coq8, Atypical kinase COQ8, mitochondrial in Schizosaccharomyces pombe [Q92338]

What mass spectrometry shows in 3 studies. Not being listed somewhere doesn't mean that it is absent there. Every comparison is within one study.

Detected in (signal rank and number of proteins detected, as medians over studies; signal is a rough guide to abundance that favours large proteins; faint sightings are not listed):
cultured cells [no. 2000 of 3000 (2 studies, 1600 to 2400)]

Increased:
thiamine (4 h, slp1 repression) vs 0 h, in fission yeast p41-nmt1:slp1 cells grown in EMM: 2.3-fold (n=4)
thiamine (6 h, slp1 repression) vs 0 h, in fission yeast p41-nmt1:slp1 cells grown in EMM: 2.8-fold (n=4)
phosphate-free medium for 24 h vs before starvation, in Schizosaccharomyces pombe whole-cell lysates: 1.3-fold